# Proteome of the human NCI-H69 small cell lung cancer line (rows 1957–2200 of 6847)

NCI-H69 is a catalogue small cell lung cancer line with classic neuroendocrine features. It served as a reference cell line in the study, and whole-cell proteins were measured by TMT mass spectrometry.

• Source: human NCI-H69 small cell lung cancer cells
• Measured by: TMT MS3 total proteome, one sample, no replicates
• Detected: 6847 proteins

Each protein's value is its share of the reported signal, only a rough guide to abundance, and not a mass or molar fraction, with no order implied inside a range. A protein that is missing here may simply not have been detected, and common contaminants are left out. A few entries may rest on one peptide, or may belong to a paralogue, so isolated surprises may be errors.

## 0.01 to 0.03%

| gene name | protein |
| --- | --- |
| ABCB6 | ATP-binding cassette sub-family B member 6 |
| AGL | Glycogen debranching enzyme |
| AGPAT1 | 1-acyl-sn-glycerol-3-phosphate acyltransferase alpha |
| AGTPBP1 | Cytosolic carboxypeptidase 1 |
| AIDA | Axin interactor, dorsalization-associated protein |
| AIP | AH receptor-interacting protein |
| AKAP8 | A-kinase anchor protein 8 |
| AKT2 | RAC-beta serine/threonine-protein kinase |
| AP3M1 | AP-3 complex subunit mu-1 |
| APP | Amyloid-beta precursor protein |
| APPL2 | DCC-interacting protein 13-beta |
| ARF1 | ADP-ribosylation factor 1 |
| ARPC1A | Actin-related protein 2/3 complex subunit 1A |
| ARPC5 | Actin-related protein 2/3 complex subunit 5 |
| ASRGL1 | Isoaspartyl peptidase/L-asparaginase |
| ATP1B3 | Sodium/potassium-transporting ATPase subunit beta-3 |
| ATP2A1 | Sarcoplasmic/endoplasmic reticulum calcium ATPase 1 |
| ATP2B4 | Plasma membrane calcium-transporting ATPase 4 |
| BICD1 | Protein bicaudal D homolog 1 |
| BIRC6 | Dual E2 ubiquitin-conjugating enzyme/E3 ubiquitin-protein ligase BIRC6 |
| BLTP3B | Bridge-like lipid transfer protein family member 3B |
| BRAF | Serine/threonine-protein kinase B-raf |
| CAPZA2 | F-actin-capping protein subunit alpha-2 |
| CBX8 | Chromobox protein homolog 8 |
| CCDC6 | Coiled-coil domain-containing protein 6 |
| CCNH | Cyclin-H |
| CCNT1 | Cyclin-T1 |
| CDCA7L | Cell division cycle-associated 7-like protein |
| CDKAL1 | Threonylcarbamoyladenosine tRNA methylthiotransferase |
| CHAC2 | Glutathione-specific gamma-glutamylcyclotransferase 2 |
| CIT | Citron Rho-interacting kinase |
| CLPB | Mitochondrial disaggregase |
| CMPK1 | UMP-CMP kinase |
| CNP | 2',3'-cyclic-nucleotide 3'-phosphodiesterase |
| COG1 | Conserved oligomeric Golgi complex subunit 1 |
| COG5 | Conserved oligomeric Golgi complex subunit 5 |
| COPS6 | COP9 signalosome complex subunit 6 |
| CSRP1 | Cysteine and glycine-rich protein 1 |
| CTBP2 | C-terminal-binding protein 2 |
| CYP51A1 | Lanosterol 14-alpha demethylase |
| DCAF13 | DDB1- and CUL4-associated factor 13 |
| DCUN1D5 | DCN1-like protein 5 |
| DDX27 | Probable ATP-dependent RNA helicase DDX27 |
| DNAJC9 | DnaJ homolog subfamily C member 9 |
| DRG2 | Developmentally-regulated GTP-binding protein 2 |
| DUS3L | tRNA-dihydrouridine(47) synthase [NAD(P)(+)]-like |
| DYNC1LI2 | Cytoplasmic dynein 1 light intermediate chain 2 |
| EFHD1 | EF-hand domain-containing protein D1 |
| EHD1 | EH domain-containing protein 1 |
| EI24 | Etoposide-induced protein 2.4 homolog |
| EIF2B3 | Translation initiation factor eIF2B subunit gamma |
| EMG1 | Ribosomal RNA small subunit methyltransferase NEP1 |
| EPHX1 | Epoxide hydrolase 1 |
| ERI3 | ERI1 exoribonuclease 3 |
| EXOC4 | Exocyst complex component 4 |
| EXOC5 | Exocyst complex component 5 |
| EXOSC9 | Exosome complex component RRP45 |
| FADS1 | Acyl-CoA (8-3)-desaturase |
| FAM120C | Constitutive coactivator of PPAR-gamma-like protein 2 |
| FAM76B | Protein FAM76B |
| FAT1 | Protocadherin Fat 1 |
| FKBP8 | Peptidyl-prolyl cis-trans isomerase FKBP8 |
| FLYWCH2 | FLYWCH family member 2 |
| GATAD2B | Transcriptional repressor p66-beta |
| GEMIN4 | Gem-associated protein 4 |
| GFM2 | Ribosome-releasing factor 2, mitochondrial |
| GFUS | GDP-L-fucose synthase |
| GGH | Gamma-glutamyl hydrolase |
| GIT1 | ARF GTPase-activating protein GIT1 |
| GIT2 | ARF GTPase-activating protein GIT2 |
| GLA | Alpha-galactosidase A |
| GNG2 | Guanine nucleotide-binding protein G(I)/G(S)/G(O) subunit gamma-2 |
| GNL1 | Guanine nucleotide-binding protein-like 1 |
| GOPC | Golgi-associated PDZ and coiled-coil motif-containing protein |
| GORASP2 | Golgi reassembly-stacking protein 2 |
| GPX4 | Phospholipid hydroperoxide glutathione peroxidase GPX4 |
| GRB10 | Growth factor receptor-bound protein 10 |
| GTF2B | Transcription initiation factor IIB |
| HAT1 | Histone acetyltransferase type B catalytic subunit |
| HCFC2 | Host cell factor 2 |
| HDDC2 | 5'-deoxynucleotidase HDDC2 |
| HMCES | Abasic site processing protein HMCES |
| HMGN1 | Non-histone chromosomal protein HMG-14 |
| HSD17B12 | Very-long-chain 3-oxoacyl-CoA reductase |
| HUS1 | Checkpoint protein HUS1 |
| IDH3B | Isocitrate dehydrogenase [NAD] subunit beta, mitochondrial |
| IPO11 | Importin-11 |
| IRF2BP1 | Interferon regulatory factor 2-binding protein 1 |
| ISY1 | Pre-mRNA-splicing factor ISY1 homolog |
| ITCH | E3 ubiquitin-protein ligase Itchy homolog |
| KDM5C | Lysine-specific demethylase 5C |
| KDSR | 3-ketodihydrosphingosine reductase |
| KIF2C | Kinesin-like protein KIF2C |
| KIF3A | Kinesin-like protein KIF3A |
| KIFBP | KIF-binding protein |
| LANCL1 | Glutathione S-transferase LANCL1 |
| LAP3 | Cytosol aminopeptidase |
| LEMD3 | Inner nuclear membrane protein Man1 |
| LMO4 | LIM domain transcription factor LMO4 |
| LYPLA1 | Acyl-protein thioesterase 1 |
| MAP2K1 | Dual specificity mitogen-activated protein kinase kinase 1 |
| MAPK1 | Mitogen-activated protein kinase 1 |
| MAPKAPK2 | MAP kinase-activated protein kinase 2 |
| MAZ | Myc-associated zinc finger protein |
| MBD2 | Methyl-CpG-binding domain protein 2 |
| MCCC2 | Methylcrotonoyl-CoA carboxylase beta chain, mitochondrial |
| MED17 | Mediator of RNA polymerase II transcription subunit 17 |
| MICAL3 | [F-actin]-monooxygenase MICAL3 |
| MIER1 | Mesoderm induction early response protein 1 |
| MIOS | GATOR2 complex protein MIOS |
| MNX1 | Motor neuron and pancreas homeobox protein 1 |
| MRPL1 | Large ribosomal subunit protein uL1m |
| MRPL4 | Large ribosomal subunit protein uL4m |
| MRPL41 | Large ribosomal subunit protein mL41 |
| MRPL48 | Large ribosomal subunit protein mL48 |
| MRPL50 | Large ribosomal subunit protein mL50 |
| MRPS11 | Small ribosomal subunit protein uS11m |
| MRPS12 | Small ribosomal subunit protein uS12m |
| NDRG1 | Protein NDRG1 |
| NDUFA6 | NADH dehydrogenase [ubiquinone] 1 alpha subcomplex subunit 6 |
| NDUFA7 | NADH dehydrogenase [ubiquinone] 1 alpha subcomplex subunit 7 |
| NDUFAF3 | NADH dehydrogenase [ubiquinone] 1 alpha subcomplex assembly factor 3 |
| NDUFS6 | NADH dehydrogenase [ubiquinone] iron-sulfur protein 6, mitochondrial |
| NDUFV2 | NADH dehydrogenase [ubiquinone] flavoprotein 2, mitochondrial |
| NEDD4 | E3 ubiquitin-protein ligase NEDD4 |
| NEDD8 | Ubiquitin-like protein NEDD8 |
| NHLRC2 | NHL repeat-containing protein 2 |
| NOL7 | U3 small nucleolar RNA-associated protein NOL7 |
| NOP53 | Ribosome biogenesis protein NOP53 |
| NTPCR | Cancer-related nucleoside-triphosphatase |
| OXA1L | Mitochondrial inner membrane protein OXA1L |
| PAFAH1B3 | Platelet-activating factor acetylhydrolase IB subunit alpha1 |
| PAK1IP1 | p21-activated protein kinase-interacting protein 1 |
| PARVA | Alpha-parvin |
| PAWR | PRKC apoptosis WT1 regulator protein |
| PCBP2 | Poly(rC)-binding protein 2 |
| PCNP | PEST proteolytic signal-containing nuclear protein |
| PGAM5 | Serine/threonine-protein phosphatase PGAM5, mitochondrial |
| PGP | Glycerol-3-phosphate phosphatase |
| PHF8 | Histone lysine demethylase PHF8 |
| PHRF1 | PHD and RING finger domain-containing protein 1 |
| PIK3R1 | Phosphatidylinositol 3-kinase regulatory subunit alpha |
| PKN2 | Serine/threonine-protein kinase N2 |
| PLPBP | Pyridoxal phosphate homeostasis protein |
| POLR3D | DNA-directed RNA polymerase III subunit RPC4 |
| PPP2R5A | Serine/threonine-protein phosphatase 2A 56 kDa regulatory subunit alpha isoform |
| PPP3CA | Protein phosphatase 3 catalytic subunit alpha |
| PPP3CB | Serine/threonine-protein phosphatase 2B catalytic subunit beta isoform |
| PPP3R1 | Calcineurin subunit B type 1 |
| PRC1 | Protein regulator of cytokinesis 1 |
| PRKACA | cAMP-dependent protein kinase catalytic subunit alpha |
| PRKAG1 | 5'-AMP-activated protein kinase subunit gamma-1 |
| PRKCE | Protein kinase C epsilon type |
| PRPS1 | Ribose-phosphate pyrophosphokinase 1 |
| PSMB2 | Proteasome subunit beta type-2 |
| PSMB4 | Proteasome subunit beta type-4 |
| PSMD4 | 26S proteasome non-ATPase regulatory subunit 4 |
| PSMF1 | Proteasome inhibitor PI31 subunit |
| PTBP1 | Polypyrimidine tract-binding protein 1 |
| PTBP3 | Polypyrimidine tract-binding protein 3 |
| PTPRZ1 | Receptor-type tyrosine-protein phosphatase zeta |
| QSOX2 | Sulfhydryl oxidase 2 |
| RAB1B | Ras-related protein Rab-1B |
| RAB23 | Ras-related protein Rab-23 |
| RAB31 | Ras-related protein Rab-31 |
| RAE1 | mRNA export factor RAE1 |
| RALA | Ras-related protein Ral-A |
| RASA1 | Ras GTPase-activating protein 1 |
| RBFOX2 | RNA binding protein fox-1 homolog 2 |
| RBM15 | RNA-binding protein 15 |
| RELA | Transcription factor p65 |
| RHEB | GTP-binding protein Rheb |
| RIC8B | Chaperone Ric-8B |
| RNGTT | mRNA-capping enzyme |
| RP2 | Protein XRP2 |
| RPL15 | Large ribosomal subunit protein eL15 |
| RPS19 | Small ribosomal subunit protein eS19 |
| RRP9 | U3 small nucleolar RNA-interacting protein 2 |
| RXRB | Retinoic acid receptor RXR-beta |
| S100A11 | Protein S100-A11 |
| S100A13 | Protein S100-A13 |
| SAP18 | Histone deacetylase complex subunit SAP18 |
| SCARB1 | Scavenger receptor class B member 1 |
| SCCPDH | Saccharopine dehydrogenase-like oxidoreductase |
| SDAD1 | Protein SDA1 homolog |
| SEC24C | Protein transport protein Sec24C |
| SEPTIN11 | Septin-11 |
| SEPTIN5 | Septin-5 |
| SHMT1 | Serine hydroxymethyltransferase, cytosolic |
| SLC25A11 | Mitochondrial 2-oxoglutarate/malate carrier protein |
| SLC37A4 | Glucose-6-phosphate exchanger SLC37A4 |
| SLC38A1 | Sodium-coupled neutral amino acid symporter 1 |
| SLC44A1 | Choline transporter-like protein 1 |
| SMAD2 | Mothers against decapentaplegic homolog 2 |
| SMAP2 | Stromal membrane-associated protein 2 |
| SMYD2 | N-lysine methyltransferase SMYD2 |
| SPG21 | Maspardin |
| SRCAP | Helicase SRCAP |
| SRCIN1 | SRC kinase signaling inhibitor 1 |
| SRSF10 | Serine/arginine-rich splicing factor 10 |
| SS18 | Protein SSXT |
| SSNA1 | Microtubule nucleation factor SSNA1 |
| STAMBP | STAM-binding protein |
| STARD10 | START domain-containing protein 10 |
| STAU2 | Double-stranded RNA-binding protein Staufen homolog 2 |
| STON2 | Stonin-2 |
| STRN4 | Striatin-4 |
| STX3 | Syntaxin-3 |
| STXBP6 | Syntaxin-binding protein 6 |
| SUMF2 | Inactive C-alpha-formylglycine-generating enzyme 2 |
| SUMO2 | Small ubiquitin-related modifier 2 |
| TCEA3 | Transcription elongation factor A protein 3 |
| TCF20 | Transcription factor 20 |
| TCF25 | Ribosome quality control complex subunit TCF25 |
| TCF4 | Transcription factor 4 |
| TERF2IP | Telomeric repeat-binding factor 2-interacting protein 1 |
| TEX264 | Testis-expressed protein 264 |
| THOC6 | THO complex subunit 6 |
| THYN1 | Thymocyte nuclear protein 1 |
| TKFC | Triokinase/FMN cyclase |
| TLK1 | Serine/threonine-protein kinase tousled-like 1 |
| TMEM181 | Transmembrane protein 181 |
| TMX4 | Thioredoxin-related transmembrane protein 4 |
| TPMT | Thiopurine S-methyltransferase |
| TRAF2 | TNF receptor-associated factor 2 |
| TRIP4 | Activating signal cointegrator 1 |
| TSNAX | Translin-associated protein X |
| TXLNG | Gamma-taxilin |
| UBE2Q1 | Ubiquitin-conjugating enzyme E2 Q1 |
| UBFD1 | Ubiquitin domain-containing protein UBFD1 |
| UBR1 | E3 ubiquitin-protein ligase UBR1 |
| UBXN7 | UBX domain-containing protein 7 |
| UQCRH | Cytochrome b-c1 complex subunit 6, mitochondrial |
| URB2 | Unhealthy ribosome biogenesis protein 2 homolog |
| USP13 | Ubiquitin carboxyl-terminal hydrolase 13 |
| USP24 | Ubiquitin carboxyl-terminal hydrolase 24 |
| VAV3 | Guanine nucleotide exchange factor VAV3 |
| VEZF1 | Vascular endothelial zinc finger 1 |
| VKORC1L1 | Vitamin K epoxide reductase complex subunit 1-like protein 1 |
| VPS37B | Vacuolar protein sorting-associated protein 37B |
| WASHC5 | WASH complex subunit 5 |
| WASL | Actin nucleation-promoting factor WASL |
| WDR47 | WD repeat-containing protein 47 |
| ZNRD2 | Protein ZNRD2 |